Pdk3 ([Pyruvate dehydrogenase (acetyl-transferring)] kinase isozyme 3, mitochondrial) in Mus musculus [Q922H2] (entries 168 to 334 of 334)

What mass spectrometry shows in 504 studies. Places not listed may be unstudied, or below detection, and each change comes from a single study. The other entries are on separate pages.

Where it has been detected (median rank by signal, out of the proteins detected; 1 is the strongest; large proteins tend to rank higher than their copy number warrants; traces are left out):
• aorta  #2300 of 4400 (3 studies, 2000 to 2400)
• bone marrow-derived dendritic cells (Mus musculus with Murine coronavirus)  #1800 of 2600 (1 study)
• femur  #2800 of 6200 (1 study)
• podocytes  #2600 of 5500 (2 studies, 1800 to 3500)
• osteoclasts  #2100 of 3500 (1 study)
• pelvis  #2800 of 6100 (1 study)
• skin fibroblasts  #2600 of 5400 (1 study)
• immortalized macrophages  #2500 of 4900 (1 study)
• bEnd.3 cells  #2700 of 5600 (1 study)
• CGR8 cells  #2800 of 6000 (1 study)
• lung neutrophils  #2200 of 3800 (1 study)
• glomerulus  #2400 of 4200 (3 studies, 1400 to 2500)
• embryo head  #3200 of 7400 (1 study)
• embryonic cerebral cortex  #2900 of 6200 (2 studies, 2500 to 3300)
• peritoneal macrophages  #3000 of 6800 (1 study)
• embryonic stem cells  #2600 of 5000 (24 studies, middle half 2000 to 2800)
• B16-F10 cells  #3200 of 7400 (1 study)
• bone marrow neutrophils  #2400 of 4000 (3 studies, 2200 to 2800)
• small intestine  #2900 of 6000 (2 studies, 2700 to 3100)
• gonadal adipose tissue  #3000 of 6400 (1 study)
• retina  #2800 of 5400 (6 studies, 1000 to 4800)
• lung tumor  #2700 of 5000 (2 studies, 2300 to 3000)
• bone marrow-derived macrophages  #3000 of 6400 (4 studies, 2400 to 3500)
• C2C12 myotubes  #2400 of 3800 (3 studies, 2200 to 2400)
• paw skin  #3200 of 6900 (2 studies, 2400 to 4000)
• IMG microglial cells  #3400 of 7700 (2 studies, 3200 to 3700)
• BV-2 cells  #3300 of 7100 (2 studies, 2500 to 4100)
• visceral adipose tissue  #3700 of 8700 (1 study)
• dentate gyrus granule cell layer  #2400 of 3700 (1 study)
• cultured microglia  #3300 of 7000 (1 study)
• blood myeloid cells  #3100 of 6000 (1 study)
• brown adipose tissue  #3100 of 6100 (3 studies, 870 to 4300)
• cortical neurons  #3100 of 5800 (6 studies, 2500 to 4300)
• peritoneal exudate cells  #2800 of 4700 (1 study)
• inhibitory forebrain neurons  #2500 of 3800 (1 study)
• pancreas  #3500 of 7400 (2 studies, 3300 to 3800)
• Pfa1 cells  #2700 of 4100 (1 study)
• liver  #3200 of 6000 (7 studies, 2200 to 6100)
• activated CD4+ T cells  #2900 of 4600 (2 studies, 2800 to 3000)
• E0771 cells  #3300 of 6000 (1 study)
• primary myoblasts  #3000 of 5000 (2 studies, 2600 to 3400)
• pancreatic cancer organoids  #3000 of 5100 (1 study)
• CLU177 cells  #2700 of 4100 (1 study)
• cortico-hippocampal neurons  #2700 of 4000 (1 study)
• subcutaneous adipose tissue  #4000 of 8700 (1 study)
• cardiomyocytes  #3200 of 5500 (1 study)
• neural retina  #3600 of 6200 (2 studies, 3500 to 3700)
• neocortex  #3300 of 5100 (1 study)
• AML cells  #3500 of 5600 (1 study)
• intestinal organoids  #3400 of 5300 (2 studies, 2800 to 3900)
• MutuDC cells  #3800 of 6400 (1 study)
• gonadal white adipocytes  #4100 of 7600 (1 study)
• lung adenocarcinoma cells  #3500 of 5500 (1 study)
• neuroblastoma tumor  #4300 of 8200 (2 studies, 3700 to 5000)
• spinal cord stem cell cultures  #3400 of 4900 (1 study)
• epididymal white adipose tissue  #3800 of 6200 (3 studies, 2800 to 4500)
• subcutaneous white adipose tissue  #3800 of 6100 (3 studies, 3500 to 4800)
• adipose tissue  #4000 of 6500 (1 study)
• pancreatic cancer cells  #4200 of 7100 (1 study)
• bone marrow inflammatory monocytes  #4200 of 6700 (1 study)
• NSC-34 cells  #4400 of 6300 (1 study)

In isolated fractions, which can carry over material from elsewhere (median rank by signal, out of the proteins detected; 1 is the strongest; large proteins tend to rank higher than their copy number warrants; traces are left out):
• hepatic stellate cells, membranes  #180 of 3900 (1 study)
• GT1-7 cells, mitochondria  #400 of 3400 (1 study)
• B16-F10 cells, protein aggregates  #260 of 1400 (1 study)
• kidney, mitochondria  #350 of 1600 (1 study)
• brain, mitochondria  #480 of 2500 (2 studies, 480 to 490)
• GT1-7 cells, light organelle pellet  #580 of 3500 (1 study)
• kidney tubular epithelial cells, mitochondria  #400 of 1400 (1 study)
• hippocampus, synaptosomes  #860 of 4800 (5 studies, 270 to 1100)
• hippocampus, P2 membrane fraction  #670 of 2900 (1 study)
• brain and spinal cord, myelin  #860 of 4400 (1 study)
• brown adipocytes, mitochondria  #760 of 3200 (1 study)
• cerebral cortex, synaptosomes  #1100 of 6400 (2 studies, 900 to 1300)
• striatum, synaptic membranes  #790 of 3000 (1 study)
• bone marrow, membranes  #1400 of 8500 (1 study)
• brain microvessels, microvascular fragments  #1500 of 9100 (1 study)
• brain, synaptoneurosomes  #1100 of 4300 (1 study)
• brain, membranes  #1100 of 3900 (3 studies, 730 to 1200)
• cerebral cortex, synaptoneurosomes  #1600 of 8600 (1 study)
• striatum, synaptosomes  #1600 of 7800 (1 study)
• kidney, nuclear extract  #1500 of 7200 (1 study)
• cortical neuron soma, soma  #1600 of 5800 (1 study)
• brain endothelial cells, extracellular vesicles  #1500 of 4900 (1 study)
• mesothelial cells, membranes  #1700 of 6000 (1 study)

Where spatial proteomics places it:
• mitochondrion  cortical neurons, kidney, E14TG2a cells, RAW264.7 cells

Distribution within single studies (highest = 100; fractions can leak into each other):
• right atrium 100, left atrium 44, right ventricle 1, left ventricle 1
• podocytes 100, mesangial cells 46, glomerular endothelial cells 32
• kidney 100, brain 94, liver 15
• kidney 100, lung 64, spleen 25, thymus 18
• kidney 100, brain 63, liver 24
• brain 100, stomach 53, lung 47, kidney 46, down to subcutaneous white adipose tissue 32
• dorsal spinal cord 100, dorsal root ganglion 75, sciatic nerve 42, paw skin 19
• fractions of neural stem cells: nucleus 100, whole 63, cytosol 42
• fractions of 4T1 cells: blebbisomes 100, 2800 g pellet 64, motile vesicles 43, large extracellular vesicles 15, down to small extracellular vesicles 2

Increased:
• B cells purified from lymph nodes of adult C57BL/6 mice | anti-IgM (40 h) vs naive | 2.7-fold (n=3)
• B cells purified from lymph nodes of adult C57BL/6 mice | anti-IgM + anti-CD40 (40 h) vs naive | 2.3-fold (n=3)
• B cells purified from lymph nodes of adult C57BL/6 mice | anti-IgM + anti-CD40 + IL-4 (40 h) vs naive | 2.5-fold (n=3)
• B cells purified from lymph nodes of adult C57BL/6 mice | anti-IgM + IL-4 (40 h) vs naive | 2.4-fold (n=3)
• flow-sorted bone marrow neutrophils of adult mice | Candida albicans infection (5 days) vs PBS injection | 2.2-fold (n=3)
• brain of C57BL/6J mice | 4 weeks vs 1 week of age | 2.8-fold (n=9)
• mouse embryonic fibroblasts and early iPSC colonies during reprogramming with Yamanaka factors | CYLD-deficient vs wild-type, day 3 of reprogramming | 1.8-fold (n=3)
• mouse embryonic fibroblasts and early iPSC colonies during reprogramming with Yamanaka factors | CYLD-deficient vs wild-type, day 4 of reprogramming | 1.6-fold (n=3)
• immortalized mouse embryonic fibroblasts | Lonp1 siRNA knockdown (48 h) vs non-targeting siRNA | 2.1-fold (n=3)
• immortalized mouse embryonic fibroblasts | Clpp knockout plus Lonp1 knockdown vs control | 2.3-fold (n=3)
• immortalized mouse embryonic fibroblasts | Lonp1 siRNA knockdown vs non-targeting siRNA, both in Clpp knockout cells | 1.6-fold (n=3)
• post-nuclear supernatant of doxycycline-induced Cas9 mouse embryonic fibroblasts | Wdr7 knockout vs control sgRNA | 1.6-fold (n=4)
• ultrapure mitochondria isolated from hearts of 17-week-old mice | Ssbp1 knockout vs control | 1.7-fold (n=5)
• NP-40 soluble fraction of left ventricles of 14-17 week old mice | Rbm20 R636Q knock-in vs wild type | 1.5-fold (n=6)
• neutrophils differentiated from mouse Hoxb8 cells for 4 days vs mouse Hoxb8 cell-derived progenitors, before differentiation | day 4 neutrophils vs day 0 progenitors, control cells | 1.9-fold (n=3)
• immortalized mouse macrophages (wild type) | LPS (6 h) vs untreated | 1.6-fold (n=3)
• immortalized mouse macrophages with CRISPR MARCKS knockout | LPS (24 h) vs untreated, in MARCKS knockout cells | 1.7-fold (n=3)
• cultured mouse keratinocytes co-cultured with dermal fibroblasts | Foxn1 overexpression vs GFP control, both in normoxia | 2.1-fold
• cultured mouse keratinocytes co-cultured with dermal fibroblasts | Foxn1 overexpression vs GFP control, both in hypoxia | 2.7-fold
• kidney of C57BL/6J mice | 4 weeks vs 1 week of age | 1.8-fold (n=10)
• liver of mice | CDAHFD vs regular chow | quantified only in CDAHFD (n=6)
• livers of adult female mice after 24 h fasting | hepatocyte Tsc1 knockout with RagA GTP vs wild type | 1.4-fold (n=4)
• macrophages differentiated in culture from mouse Hoxb8 progenitors with M-CSF | LPS (100 ng/ml, 24 h) vs untrained | 1.8-fold (n=4)
• macrophages differentiated in culture from mouse Hoxb8 progenitors with M-CSF | poly(I:C) (10 µg/ml, 24 h) vs untrained | 1.9-fold (n=4)
• oocyte-like cells (mini-oocytes) induced in culture from mouse embryonic stem cells vs fully grown oocytes collected from ovaries of mice | 4F mini-oocytes (day 21) vs in vivo fully grown oocytes | 2.4-fold (n=3)
• YFP-high sorted Purkinje neurons of mice | Mfn2 knockout vs control, at 8 weeks | 2-fold (n=3)
• mouse RAW264.7 macrophage cells | heat stress vs control | 2-fold (n=3)
• right ventricle of adult mice | chronic hypoxia vs standard chow diet (normoxia) | 1.7-fold (n=4)
• sorted male germ cells from mouse testis | round spermatids vs late diplotene spermatocytes | 4.5-fold (n=3)
• sorted male germ cells from mouse testis | zygotene vs leptotene spermatocytes | 1.7-fold (n=3)

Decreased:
• splenic follicular B cells from mice, sorted and activated in culture with anti-IgM and IL-4 for 24 h | Myc knockout vs control | 1.7-fold (n=3)
• whole aorta of Srf-floxed mice treated with tamoxifen | smooth muscle Srf knockout vs Cre-negative control | 1.9-fold (n=6)
• splenic CD23+ B cells from mice, purified and stimulated in vitro | TLR9 ligand added vs none, in wild-type B cells stimulated with anti-IgM and anti-CD40 | 1.6-fold (n=4)
• splenic CD23+ B cells from mice, purified and stimulated in vitro | TLR9 ligand added vs none, in Rock1 knockout B cells stimulated with anti-IgM and anti-CD40 | 1.7-fold (n=4)
• cytoplasmic fraction of bone marrow cells from INR leukemic mice co-cultured with bone marrow endothelial cells | Compound 27 Elovl1 inhibitor (5 days) vs vehicle | 1.7-fold (n=3)
• membrane fraction of bone marrow cells from INR leukemic mice co-cultured with bone marrow endothelial cells | Compound 27 Elovl1 inhibitor (7 days) vs vehicle | 1.6-fold (n=3)
• in vitro activated cytotoxic T lymphocytes from mouse, maintained in IL-2 | Usp30 knockout vs wild type, IL-2 maintained | 4-fold (n=4)
• in vitro activated cytotoxic T lymphocytes from mouse, maintained in IL-2 | Usp30 knockout vs wild type, both restimulated with anti-CD3 for 4.5 h | 3.8-fold (n=4)
• in vitro activated cytotoxic T lymphocytes from mouse, maintained in IL-2 | Usp30 knockout vs wild type, both restimulated with anti-CD3 for 4.5 h plus cycloheximide | 4.2-fold (n=4)
• female 1.8 XX mouse embryonic stem cells | XO vs XX wild type | 2.1-fold (n=6)
• mini-gut organoids grown from mouse Lgr5+ intestinal stem cells in Matrigel | differentiated enterocyte-like state (Wnt inhibition with IWP-2) vs crypt-like state (Wnt stimulation with CHIR99021) | 1.8-fold (n=3)
• mini-gut organoids grown in Matrigel from mouse Lgr5+ intestinal stem cells | differentiated (Wnt inhibition, IWP-2) vs crypt-like (Wnt stimulation, CHIR99021) | 1.8-fold (n=3)
• kidney of adult mice | unilateral ureteral obstruction vs sham operation | 25-fold (n=5)
• cultured primary mouse mast cells | IgE and IL-4 vs untreated | 1.5-fold (n=4)
• cultured primary mouse mast cells | IL-4 and IL-33 vs untreated | 1.8-fold (n=4)
• cultured primary mouse mast cells | IgE, IL-4 and IL-33 vs untreated | 1.8-fold (n=4)
• mouse MBEC4 brain microvascular endothelial cells | low arginine vs normal arginine medium, both with DMSO | 1.5-fold (n=3)
• mouse MBEC4 brain microvascular endothelial cells | low arginine vs normal arginine medium, both with GCN2iB | 1.5-fold (n=3)
• naive CD4+ T cells purified from spleens of mice | 24 h activation with anti-CD3/CD28 vs resting, young mice | 1.7-fold (n=3)
• superior mesenteric artery of 14-week-old mice | smooth muscle-specific LRP1 knockout vs wild type | quantified only in wild type (n=4)

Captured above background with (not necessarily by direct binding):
• alpha-TC1.6 mouse pancreatic alpha cells | SMNDC1 pull-down vs control pull-down | quantified only in SMNDC1 IP (n=2)
• beta-TC3 mouse pancreatic beta cells | SMNDC1 pull-down vs control pull-down | quantified only in SMNDC1 IP (n=2)
• APEX2 proximity-labelling streptavidin pull-downs from mouse C2C12 myoblasts | Twinkle-K320E-APEX2 vs empty vector | quantified only in K320E-APEX2 (n=3)
• antibody-guided proximity-labeling pull-downs from mouse RAW264.7 macrophage cells | SSBP1 antibody vs PABPC1 antibody | 3.8-fold (n=3)

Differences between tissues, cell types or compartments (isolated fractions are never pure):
• extracellular vesicles from mouse 4T1 breast cancer cells | MoVes vs small EVs | 24-fold higher (n=3)
• extracellular vesicles from mouse 4T1 breast cancer cells | MoVes vs large EVs | 2.2-fold higher (n=3)
• Mus musculus | isolated brain endothelial cells vs full brain tissue | 1.6-fold lower (n=4)
• Mus musculus mitochondria | kidney vs liver | 8.2-fold higher (n=5)
• Mus musculus | kidney vs brain | 1.6-fold higher (n=2)
• Mus musculus nuclear extract | kidney vs liver, ZT7 | quantified only in Kidney ZT7 (n=3)
• Mus musculus nuclear extract | kidney vs liver, ZT10 | quantified only in Kidney ZT10 (n=3)
• heart tissue of mice | left atrium vs left ventricle | 42-fold higher (n=3)
• Mus musculus | liver vs brain | 6.1-fold lower (n=2)
• Mus musculus | liver vs brain | 2.6-fold lower (n=2)
• Mus musculus | lung vs kidney | 1.7-fold lower (n=3)
• Mus musculus nuclear extract | lung vs liver, ZT7 | quantified only in Lung ZT7 (n=3)
• Mus musculus nuclear extract | lung vs liver, ZT10 | quantified only in Lung ZT10 (n=3)
• mouse neural stem cells | nucleus vs whole cell input | 1.6-fold higher (n=4)
• mouse neural stem cells | nucleus vs cytosol | 2.3-fold higher (n=4)
• Mus musculus | podocytes vs endothelial cells | 3.1-fold higher (n=5)
• heart tissue of mice | right atrium vs right ventricle | 66-fold higher (n=3)
• Mus musculus T-cell blasts | exosomes vs parental cell lysate | 2.8-fold lower (n=3)
• Mus musculus | thymus vs spleen | 1.5-fold lower (n=3)